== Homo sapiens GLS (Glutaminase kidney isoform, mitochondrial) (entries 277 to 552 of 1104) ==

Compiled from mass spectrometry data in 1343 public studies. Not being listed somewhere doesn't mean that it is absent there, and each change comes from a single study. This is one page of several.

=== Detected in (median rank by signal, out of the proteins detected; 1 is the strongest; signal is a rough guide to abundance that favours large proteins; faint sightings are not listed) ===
* Patu-T cells [no. 580 of 2800 (1 study)]
* acute myeloid leukemia cells [no. 730 of 4300 (1 study)]
* MM.1S cells [no. 840 of 5600 (8 studies, middle half 660 to 1100)]
* dermal lymphatic endothelial cells [no. 760 of 4600 (1 study)]
* imBMEP-A cells [no. 660 of 3500 (1 study)]
* NBL-S cells [no. 710 of 3900 (1 study)]
* Hep3B2.1-7 cells [no. 930 of 6600 (1 study)]
* Panc-1 cells [no. 840 of 5300 (9 studies, middle half 740 to 870)]
* RD cells (Homo sapiens with Enterovirus A71) [no. 580 of 2600 (1 study)]
* trophectoderm stem cells [no. 630 of 3000 (1 study)]
* brain microvascular endothelial cells [no. 800 of 4900 (5 studies, 710 to 1200)]
* OCI-AML5 cells [no. 880 of 5900 (1 study)]
* enteroids [no. 920 of 6300 (1 study)]
* H4 cells [no. 830 of 5100 (1 study)]
* placenta barrier model [no. 970 of 7000 (1 study)]
* SIG-M5 cells [no. 890 of 5800 (1 study)]
* LOUCY cells [no. 710 of 3600 (1 study)]
* KM12C cells [no. 970 of 6800 (1 study)]
* NALM-6 cells [no. 1100 of 8100 (1 study)]
* OV231 cells [no. 1000 of 7200 (1 study)]
* glioblastoma cells [no. 840 of 5000 (6 studies, 390 to 1200)]
* D283 Med cells [no. 1200 of 9600 (1 study)]
* Huh7 cells (Homo sapiens with MERS coronavirus) [no. 980 of 6900 (1 study)]
* iPSC-derived myoblasts [no. 900 of 5700 (1 study)]
* cardiac microtissue [no. 680 of 3300 (1 study)]
* umbilical vein endothelial cells [no. 760 of 4100 (6 studies, 610 to 880)]
* SU-DIPGXIII cells [no. 610 of 2600 (1 study)]
* OE33 cells [no. 810 of 4600 (2 studies, 680 to 930)]
* T cells [no. 730 of 3700 (7 studies, 470 to 940)]
* PLB-985 cells [no. 920 of 5900 (1 study)]
* MRC-5 cells (Homo sapiens with Simian adenovirus Y25 with Severe acute respiratory syndrome coronavirus 2) [no. 920 of 5900 (1 study)]
* MOLT-16 cells [no. 700 of 3400 (1 study)]
* Ramos cells [no. 800 of 4500 (5 studies, 530 to 1500)]
* IMR-90 cells [no. 1000 of 7500 (1 study)]
* lung tumor [no. 830 of 4700 (5 studies, 540 to 1700)]
* LNCaP AI cells [no. 1000 of 6700 (1 study)]
* C3A cells [no. 710 of 3400 (1 study)]
* GP2d cells [no. 960 of 6200 (1 study)]
* epithelial cells [no. 650 of 2900 (1 study)]
* N/TERT keratinocytes [no. 840 of 4700 (1 study)]
* activated CD4+ T cells [no. 720 of 3400 (1 study)]
* HSB-2 cells [no. 710 of 3300 (1 study)]
* osteoblasts [no. 1000 of 7100 (1 study)]
* urothelial tumor cells [no. 760 of 3700 (1 study)]
* N/TERT-1 keratinocytes [no. 1000 of 6900 (1 study)]
* head and neck squamous cell carcinoma tumor [no. 1200 of 9200 (1 study)]
* UPMD2 cells [no. 700 of 3200 (1 study)]
* A549-ACE2 cells (Homo sapiens with Severe acute respiratory syndrome coronavirus 2) [no. 940 of 5700 (3 studies, 760 to 2800)]
* naive pluripotent stem cells [no. 820 of 4300 (1 study)]
* DKFZ-BT40 cells [no. 940 of 5600 (1 study)]
* MelJuSo cells [no. 890 of 5000 (2 studies, 850 to 930)]
* KG-1a cells [no. 970 of 6000 (1 study)]
* SH-SY5Y cells [no. 1100 of 7100 (15 studies, middle half 750 to 1400)]
* bone marrow plasma cells [no. 890 of 4900 (2 studies, 820 to 960)]
* A549-ACE2 cells [no. 960 of 5700 (3 studies, 820 to 2500)]
* VM-Cub-1 cells [no. 630 of 2400 (1 study)]
* WPMY-1 cells [no. 710 of 3100 (1 study)]
* HepAD38 cells [no. 850 of 4400 (1 study)]
* cholangiocytes [no. 1100 of 7500 (1 study)]
* foreskin fibroblasts [no. 710 of 3000 (3 studies, 400 to 1300)]
* right atrium [no. 940 of 5200 (2 studies, 880 to 990)]
* KG-1 cells [no. 1000 of 6000 (1 study)]
* NCI-H23 cells [no. 960 of 5400 (2 studies, 500 to 1400)]
* A549-hACE2 cells [no. 1100 of 6700 (1 study)]
* astrocytes [no. 820 of 4000 (3 studies, 490 to 1300)]
* endothelial cells [no. 670 of 2700 (2 studies, 460 to 890)]
* hTERT RPE-1 cells [no. 1100 of 7100 (3 studies, 760 to 1600)]
* Panc 10.05 cells [no. 970 of 5500 (1 study)]
* synovial fibroblasts [no. 840 of 4100 (2 studies, 610 to 1100)]
* keratinocytes [no. 840 of 4100 (6 studies, 300 to 1600)]
* pancreatic stellate cells [no. 690 of 2800 (2 studies, 690 to 700)]
* brain endothelial cells [no. 1200 of 8500 (1 study)]
* colorectal cancer organoids [no. 900 of 4600 (4 studies, 490 to 1200)]
* choroid plexus organoids [no. 1100 of 6300 (1 study)]
* iPSC-derived cardiac cells [no. 1100 of 6800 (1 study)]
* A549-hACE2 cells (Homo sapiens with Severe acute respiratory syndrome coronavirus 2) [no. 1100 of 6700 (1 study)]
* SNU-423 cells [no. 1100 of 6600 (1 study)]
* endothelial colony forming cells [no. 1200 of 8300 (1 study)]
* pancreatic β-like cell spheroids [no. 650 of 2400 (1 study)]
* UT-7 cells [no. 1000 of 5900 (1 study)]
* peripheral blood leukemia cells [no. 1000 of 5600 (3 studies, 960 to 1200)]
* RPMI-8226 cells [no. 930 of 4900 (3 studies, 500 to 960)]
* dental pulp stem cells [no. 880 of 4400 (1 study)]
* KBM-7 cells [no. 1200 of 7500 (1 study)]
* glomeruli [no. 840 of 4000 (2 studies, 660 to 1000)]
* CD34+ hematopoietic stem/progenitor cells [no. 1100 of 7000 (1 study)]
* HFE cells [no. 550 of 1700 (1 study)]
* SK-MEL-147 cells [no. 1200 of 8000 (1 study)]
* H1792 cells [no. 720 of 2900 (1 study)]
* Kasumi-1 cells [no. 960 of 5000 (2 studies, 870 to 1000)]
* skeletal muscle myotubes [no. 790 of 3400 (2 studies, 430 to 1200)]
* BeWo b30 cells [no. 860 of 4000 (1 study)]
* naive B cells [no. 780 of 3300 (2 studies, 690 to 870)]
* CCRF-CEM cells [no. 820 of 3600 (1 study)]
* Flp-In T-REx 293 cells [no. 1200 of 8300 (1 study)]
* liver endothelial cells [no. 1300 of 8400 (1 study)]
* HCT-15 cells [no. 1100 of 5900 (2 studies, 910 to 1200)]
* OCI-AML2 cells [no. 1100 of 6100 (1 study)]
* kidney endothelial cells [no. 1300 of 8500 (1 study)]
* 293T cells [no. 1000 of 5400 (2 studies, 660 to 1400)]
* SW620 cells [no. 980 of 5000 (6 studies, 580 to 1300)]
* limbal epithelial stem cells [no. 880 of 4100 (1 study)]
* peripheral blood AML blasts [no. 1000 of 5500 (1 study)]
* bronchial epithelial cells (Homo sapiens with Severe acute respiratory syndrome-related coronavirus) [no. 1000 of 5400 (1 study)]
* pancreatic islets [no. 940 of 4700 (3 studies, 470 to 1100)]
* WM-266-4 cells [no. 680 of 2500 (1 study)]
* metastatic tumor [no. 630 of 2100 (1 study)]
* lung endothelial cells [no. 1300 of 8500 (1 study)]
* induced hepatocytes [no. 1100 of 5900 (1 study)]
* A375 cells [no. 1100 of 5900 (14 studies, middle half 770 to 1500)]
* Calu-3 cells (Homo sapiens with Severe acute respiratory syndrome coronavirus 2) [no. 1200 of 7400 (4 studies, 750 to 2000)]
* RT-112 cells [no. 710 of 2600 (1 study)]
* EGI-1 cells [no. 1100 of 5800 (1 study)]
* aortic endothelial cells [no. 1100 of 6100 (2 studies, 860 to 1300)]
* Merkel cell carcinoma xenograft tumor (Homo sapiens with Mus musculus) [no. 1500 of 11000 (1 study)]
* patient-derived tumoroids [no. 1200 of 6600 (1 study)]
* U937 cells [no. 1000 of 5400 (6 studies, 690 to 2600)]
* gingival epithelial cells [no. 480 of 1100 (1 study)]
* ileum [no. 850 of 3500 (1 study)]
* iPSC-derived macrophages [no. 960 of 4500 (4 studies, 720 to 1100)]
* T24 cells [no. 940 of 4400 (4 studies, 170 to 1700)]
* CD8+ T cells [no. 700 of 2400 (4 studies, 540 to 860)]
* Huh7 cells (Homo sapiens with SARS coronavirus) [no. 1200 of 6500 (1 study)]
* BT40 cells [no. 990 of 4600 (1 study)]
* left atrial appendage [no. 680 of 2200 (1 study)]
* left atrium [no. 1100 of 5300 (1 study)]
* bronchial epithelial cells (Homo sapiens with Severe acute respiratory syndrome coronavirus 2) [no. 1100 of 5400 (1 study)]
* 143B cells [no. 980 of 4500 (1 study)]
* adrenal gland [no. 1200 of 6900 (2 studies, 550 to 1900)]
* CD3+ T cells [no. 820 of 3100 (1 study)]
* gastric tumor stroma [no. 580 of 1500 (1 study)]
* cardiac fibroblasts [no. 830 of 3200 (2 studies, 680 to 990)]
* alveolar type 2 epithelial cells [no. 750 of 2600 (1 study)]
* neuroblastoma cells [no. 770 of 2700 (2 studies, 410 to 1100)]
* THP-1 macrophages [no. 940 of 4000 (10 studies, middle half 570 to 1200)]
* MCF10A cells [no. 1000 of 4500 (10 studies, middle half 870 to 1200)]
* ES-2 cells [no. 1000 of 4800 (1 study)]
* trophoblast stem cells [no. 1100 of 5200 (2 studies, 760 to 1400)]
* iPSC-derived microglia [no. 1000 of 4800 (4 studies, 950 to 1600)]
* SK-N-SH cells (Homo sapiens with Severe acute respiratory syndrome coronavirus 2) [no. 1000 of 4600 (1 study)]
* MIA PaCa-2 cells [no. 1100 of 5000 (12 studies, middle half 700 to 1200)]
* lentoid bodies [no. 1400 of 8700 (1 study)]
* EBC-1 cells [no. 1100 of 5000 (2 studies, 540 to 1600)]
* OVCAR-8 cells [no. 1200 of 6000 (3 studies, 870 to 1500)]
* KM12L4a cells [no. 1200 of 5600 (1 study)]
* HPB-ALL cells [no. 880 of 3200 (1 study)]
* peripheral blood leukocytes [no. 980 of 4100 (1 study)]
* KYSE-270 cells [no. 1400 of 8300 (1 study)]
* infrarenal aorta [no. 750 of 2300 (1 study)]
* cytotrophoblast progenitor cells [no. 840 of 2900 (1 study)]
* SNU-387 cells [no. 1200 of 6300 (2 studies, 700 to 1800)]
* MDA-MB-231 cells [no. 1000 of 4500 (37 studies, middle half 870 to 1300)]
* cardiac endothelial cells [no. 1400 of 8400 (1 study)]
* glioblastoma tumor [no. 880 of 3100 (1 study)]
* regulatory T cells [no. 870 of 3100 (1 study)]
* RPE1 cells [no. 860 of 3000 (5 studies, 580 to 1500)]
* P12-ICHIKAWA cells [no. 900 of 3300 (1 study)]
* HD-MB03 cells [no. 1000 of 4300 (2 studies, 980 to 1100)]
* Huh1 cells [no. 1200 of 5900 (2 studies, 740 to 1700)]
* tumor pericytes [no. 1200 of 5600 (1 study)]
* SQ20B cells [no. 890 of 3200 (1 study)]
* SCC61 cells [no. 900 of 3300 (1 study)]
* glioma stem cells [no. 1300 of 7000 (3 studies, 880 to 2100)]
* ME-1 cells [no. 1200 of 5800 (1 study)]
* PEER cells [no. 920 of 3400 (1 study)]
* DLD-1 cells [no. 1000 of 4200 (8 studies, middle half 810 to 1300)]
* CHP-212 cells [no. 690 of 1900 (1 study)]
* giant cell tumor of bone cells [no. 1300 of 7000 (1 study)]
* MM6 cells [no. 1200 of 5900 (1 study)]
* LP-1 cells [no. 1400 of 8100 (1 study)]
* NCI-H660 cells [no. 1500 of 9500 (1 study)]
* HEK293 cells [no. 1200 of 5900 (49 studies, middle half 1100 to 1500)]
* HFFF2 cells (Homo sapiens with Human betaherpesvirus 5) [no. 1300 of 6800 (1 study)]
* peripheral blood mononuclear cells [no. 1200 of 5900 (5 studies, 510 to 1800)]
* Jurkat cells [no. 1200 of 5600 (19 studies, middle half 950 to 1700)]
* LS174T cells [no. 1100 of 4700 (2 studies, 890 to 1300)]
* liver metastasis [no. 1300 of 7000 (1 study)]
* conventional CD4+ T cells [no. 880 of 3000 (1 study)]
* meibomian gland carcinoma cells [no. 990 of 3800 (1 study)]
* 293T cells (Homo sapiens with Severe acute respiratory syndrome coronavirus 2) [no. 1400 of 7600 (1 study)]
* kidney organoids [no. 1000 of 4200 (1 study)]
* LN-229 cells [no. 720 of 2000 (2 studies, 520 to 910)]
* PC-3 and PC-3M cells [no. 830 of 2600 (1 study)]
* AC16 cells (Homo sapiens with Severe acute respiratory syndrome coronavirus 2) [no. 1100 of 4400 (1 study)]
* glomerulus [no. 880 of 2900 (2 studies, 800 to 950)]
* OVCAR-3 cells [no. 1400 of 7300 (3 studies, 1100 to 1500)]
* A1847 cells [no. 1100 of 4400 (1 study)]
* HPAC cells [no. 800 of 2400 (3 studies, 600 to 1000)]
* Mono-Mac-6 cells [no. 1300 of 6000 (1 study)]
* OCI cells [no. 880 of 2900 (1 study)]
* A375R cells [no. 1200 of 5600 (1 study)]
* Ewing sarcoma cells [no. 1400 of 7300 (1 study)]
* Ewing sarcoma xenograft tumors (Homo sapiens with Mus musculus) [no. 1200 of 5600 (1 study)]
* jejunal mucosa [no. 1300 of 6400 (1 study)]
* retinal pigment epithelium [no. 1400 of 7100 (1 study)]
* CuFi-5 cells [no. 1000 of 3700 (1 study)]
* PL45 cells [no. 820 of 2500 (1 study)]
* pericytes [no. 1300 of 6500 (1 study)]
* blood platelets [no. 1000 of 3700 (2 studies, 850 to 1200)]
* blood outgrowth endothelial cells [no. 1500 of 8300 (1 study)]
* pancreatic cancer cells [no. 1300 of 6300 (3 studies, 700 to 2000)]
* pericytes (Homo sapiens with Severe acute respiratory syndrome coronavirus 2) [no. 1300 of 6500 (1 study)]
* AML cells [no. 1300 of 5800 (4 studies, 440 to 1400)]
* U-87 MG cells [no. 1200 of 5200 (4 studies, 960 to 1700)]
* pericytes (Homo sapiens with Human immunodeficiency virus 1 with Severe acute respiratory syndrome coronavirus 2) [no. 1400 of 6500 (1 study)]
* CD34+ bone marrow cells [no. 1100 of 4100 (1 study)]
* Huh7 cells (Homo sapiens with Severe acute respiratory syndrome coronavirus 2) [no. 1300 of 5900 (2 studies, 1200 to 1400)]
* OPM-2 cells [no. 1500 of 8100 (1 study)]
* THP-1 cells (Homo sapiens with Mycobacterium marinum) [no. 930 of 3100 (1 study)]
* cerebellar cortex [no. 650 of 1500 (1 study)]
* colon organoids [no. 1200 of 5400 (2 studies, 980 to 1500)]
* 2102Ep cells [no. 960 of 3200 (1 study)]
* DKFZ-BT66 cells [no. 1300 of 5700 (1 study)]
* SUIT-2 cells [no. 820 of 2300 (2 studies, 770 to 870)]
* monocyte-derived dendritic cells [no. 790 of 2100 (1 study)]
* PL-21 cells [no. 1300 of 5700 (1 study)]
* coronary artery endothelial cells [no. 1100 of 3900 (4 studies, 480 to 1500)]
* HBEC3-KT cells [no. 1200 of 4600 (1 study)]
* craniopharyngioma [no. 1000 of 3600 (1 study)]
* MD55A3 cells [no. 1500 of 7700 (1 study)]
* pancreas [no. 1200 of 4500 (5 studies, 840 to 1900)]
* AGS cells [no. 1300 of 5300 (3 studies, 1100 to 1400)]
* urothelial tumoroids [no. 1100 of 3800 (1 study)]
* BT-549 cells [no. 1300 of 5900 (4 studies, 370 to 2000)]
* exocrine pancreas parenchyma [no. 870 of 2500 (1 study)]
* HPAF-II cells [no. 1100 of 3800 (2 studies, 580 to 1600)]
* skin-derived mast cells [no. 1100 of 4100 (1 study)]
* vertebra bone marrow [no. 1300 of 5400 (1 study)]
* pancreatic neuroendocrine neoplasm [no. 1500 of 7000 (1 study)]
* LNCaP cells [no. 1400 of 6000 (7 studies, 830 to 2300)]
* JJN-3 cells [no. 1600 of 8400 (1 study)]
* thoracic aorta [no. 1500 of 6800 (1 study)]
* Burkitt lymphoma tumor [no. 1200 of 4900 (1 study)]
* MDA-MB-468 cells [no. 1300 of 5600 (5 studies, 920 to 1700)]
* MRC-5 cells [no. 1200 of 4700 (2 studies)]
* cardiac organoids [no. 1300 of 5200 (2 studies, 1000 to 1600)]
* VCaP cells [no. 1400 of 6300 (2 studies)]
* PANC-1 and stellate cell co-culture [no. 840 of 2200 (1 study)]
* midbrain organoids [no. 1200 of 4400 (2 studies, 940 to 1400)]
* iPSC-derived astrocytes [no. 1500 of 6800 (4 studies, 480 to 2000)]
* MOLM-13 cells [no. 1600 of 7600 (2 studies, 1400 to 1800)]
* BT-474 cells [no. 1400 of 5800 (4 studies, 1300 to 3100)]
* KM12SM cells [no. 1500 of 6700 (1 study)]
* EOL-1 cells [no. 1400 of 5900 (1 study)]
* bronchial epithelial cells [no. 1200 of 4600 (2 studies, 1000 to 1500)]
* A431 cells [no. 1400 of 6200 (4 studies, 290 to 1800)]
* THP-1 cells [no. 1200 of 4400 (19 studies, middle half 1000 to 1800)]
* JeKo-1 cells [no. 1400 of 5500 (1 study)]
* NUGC cells [no. 870 of 2200 (1 study)]
* SUP-T1 cells [no. 950 of 2700 (2 studies, 720 to 1200)]
* HCT116 cells [no. 1300 of 5300 (31 studies, middle half 980 to 1700)]
* WI-38 cells [no. 920 of 2500 (1 study)]
* colon goblet cells [no. 1500 of 6800 (1 study)]
* HEK293T cells [no. 1400 of 5400 (44 studies, middle half 1000 to 1800)]
* LPS141 cells [no. 1500 of 6600 (1 study)]
* bone marrow mesenchymal progenitor cells [no. 1100 of 3500 (1 study)]
* HEK293T cells (Homo sapiens with Severe acute respiratory syndrome coronavirus 2) [no. 1300 of 5200 (1 study)]
* synovial membrane [no. 1500 of 7000 (1 study)]
* ChiPS4 cells [no. 1200 of 3900 (1 study)]
* 22Rv1 cells [no. 1300 of 5100 (9 studies, middle half 1100 to 1700)]
* meninges [no. 980 of 2800 (2 studies, 580 to 1400)]
* NB1 cells [no. 1700 of 8300 (2 studies, 1700 to 1800)]
* HMEC-1 cells [no. 1100 of 3300 (1 study)]
* mobilized peripheral blood CD34+ cells [no. 1700 of 8300 (1 study)]
* gastric tumor tissue [no. 730 of 1500 (1 study)]
* melanoma [no. 1600 of 7300 (3 studies, 590 to 3100)]
* Ishikawa cells [no. 1400 of 5400 (2 studies, 610 to 2200)]
* HaCaT cells [no. 1200 of 3900 (7 studies, 660 to 2700)]
* IMR-32 cells [no. 1100 of 3200 (1 study)]
* VL-17A cells [no. 1500 of 6100 (1 study)]
* T-REx-293 cells [no. 1600 of 7100 (2 studies, 1500 to 1700)]
* ALL-SIL cells [no. 1100 of 3300 (1 study)]
* NCI-H1568 cells [no. 1600 of 7200 (1 study)]
* hematopoietic stem cells [no. 1100 of 3500 (1 study)]
* OCI-AML3 cells [no. 1400 of 5100 (2 studies, 1300 to 1400)]
* MDA-MB-231-LM2 cells [no. 1500 of 5600 (1 study)]